## Angiotensin-converting enzyme (ACE) in Macaca mulatta

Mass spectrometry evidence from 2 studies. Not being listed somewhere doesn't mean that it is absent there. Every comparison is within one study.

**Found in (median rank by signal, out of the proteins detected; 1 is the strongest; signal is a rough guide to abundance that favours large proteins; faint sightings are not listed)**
- lung: rank 280 of 6200 (1 study)
- kidney: rank 500 of 5900 (1 study)
- duodenum: rank 2100 of 5900 (1 study)
- stomach: rank 3000 of 6600 (1 study)
- ileocecum: rank 2900 of 5300 (1 study)
- cecum: rank 3500 of 6500 (1 study)
- adrenal gland: rank 4800 of 7100 (1 study)

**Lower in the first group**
- albumin-depleted amniotic fluid from pregnant rhesus macaques | gestation day 110 vs day 85 | 2x (n=7)
- albumin-depleted amniotic fluid from pregnant rhesus macaques | gestation day 135 vs day 85 | 1.9x (n=7)